== Arabidopsis thaliana RPL13B, Large ribosomal subunit protein eL13z [P41127] ==

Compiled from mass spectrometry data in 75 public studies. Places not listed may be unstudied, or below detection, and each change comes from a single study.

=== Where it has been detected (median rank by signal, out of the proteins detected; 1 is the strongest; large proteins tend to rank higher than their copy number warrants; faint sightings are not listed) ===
mature pollen; rank 29 of 3700 (1 study)
embryo; rank 46 of 1900 (1 study)
cell suspension culture; rank 78 of 4800 (1 study)
root; rank 100 of 5700 (6 studies, 70 to 1400)
whole plant; rank 160 of 4500 (4 studies, 110 to 340)
cultured cells; rank 150 of 3500 (3 studies, 22 to 1000)
shoot; rank 170 of 4400 (5 studies, 140 to 2800)
seed; rank 240 of 7800 (1 study)
dry seed; rank 180 of 2800 (1 study)
leaf trichomes; rank 110 of 940 (1 study)
seedling; rank 240 of 3800 (18 studies, middle half 150 to 400)
rosette; rank 210 of 2500 (5 studies, 150 to 1000)
leaf; rank 260 of 2500 (15 studies, middle half 210 to 330)
seedling (Arabidopsis thaliana with Actinacidiphila bryophytorum); rank 440 of 2400 (1 study)
seedling (Arabidopsis thaliana with Actinacidiphila cocklensis); rank 470 of 2400 (1 study)
leaf epidermis (Arabidopsis thaliana with Fusarium graminearum); rank 820 of 3600 (1 study)
leaf epidermis; rank 920 of 3700 (1 study)

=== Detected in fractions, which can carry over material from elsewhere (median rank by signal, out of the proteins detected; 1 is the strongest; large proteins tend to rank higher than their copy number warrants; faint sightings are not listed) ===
seed, monosomes; rank 24 of 6300 (1 study)
leaf, membranes; rank 59 of 2600 (1 study)
seed, polysomes; rank 110 of 5300 (1 study)
root, plasma membrane; rank 140 of 4800 (1 study)
cultured cells, clathrin-coated vesicles; rank 140 of 3400 (1 study)
inflorescence, nuclei-enriched extract; rank 230 of 3200 (1 study)
leaf nuclei, nuclear extract; rank 160 of 1600 (1 study)
leaf, cell wall; rank 200 of 2300 (1 study)
leaf, thylakoid membranes; rank 190 of 2000 (1 study)
leaf, Golgi apparatus; rank 170 of 730 (1 study)
hypocotyl, membranes; rank 220 of 910 (1 study)
cotyledon, soluble fraction; rank 380 of 1800 (1 study)
shoot, thylakoids; rank 470 of 2600 (1 study)
chloroplasts; rank 640 of 3700 (1 study)
cell suspension culture, soluble fraction; rank 1200 of 6000 (1 study)

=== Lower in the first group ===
iron deficiency vs control, in rosette leaves of hydroponically grown Arabidopsis thaliana Col-0 plants: 1.5× (n=4)
simultaneous copper and iron deficiency vs control, in rosette leaves of hydroponically grown Arabidopsis thaliana Col-0 plants: 1.8× (n=4)
Cvi-0 vs Col-0, imbibed seeds, monosomal fraction, in seeds of Arabidopsis thaliana accession Cvi-0 vs seeds of Arabidopsis thaliana accession Col-0: 4.6× (n=3)
150 mM NaCl for 2 days vs untreated, in Col-0, in seedlings of Arabidopsis thaliana Col-0: 4× (n=3)
nitrogen starvation vs control with nitrogen, in atg7 knockout, in Arabidopsis thaliana plants: 1.5× (n=4)

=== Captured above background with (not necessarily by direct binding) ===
SPL-GFP anti-GFP pull-down vs input, in anti-GFP pull-downs from nuclear extracts of induced inflorescences of Arabidopsis thaliana pSPL:SPL-GFP pAP1:AP1-GR ap1 cal plants at 9 days after induction vs nuclear extracts of induced inflorescences of Arabidopsis thaliana pSPL:SPL-GFP pAP1:AP1-GR ap1 cal plants at 9 days after induction: 4.7× (n=4)
YFP-RH3 pull-down vs untransformed control, Pst DC3000 hrcC- inoculated, in anti-GFP pull-downs from leaves of adult Arabidopsis thaliana plants inoculated with Pseudomonas syringae pv. tomato DC3000 hrcC-: 3.8× (n=3)
YFP-RH3 pull-down vs untransformed control, Pst DC3000 (HopZ1a) inoculated, in anti-GFP pull-downs from leaves of adult Arabidopsis thaliana plants inoculated with Pseudomonas syringae pv. tomato DC3000 (HopZ1a): 3.3× (n=3)
RPL18 pull-down vs Col-0 control, in immunoprecipitates from mitochondria-enriched fractions of Arabidopsis thaliana seedlings: 12× (n=2)
ERC1-TurboID pull-down vs TurboID alone, in streptavidin pull-downs of biotinylated proteins from Arabidopsis thaliana seedlings expressing TurboID: 3.1× (n=3)
ACINUS-VENUS-TurboID pull-down vs YFP-TurboID control pull-down, in anti-GFP pull-downs from total extracts of 10-day-old Arabidopsis thaliana seedlings: 2× (n=3)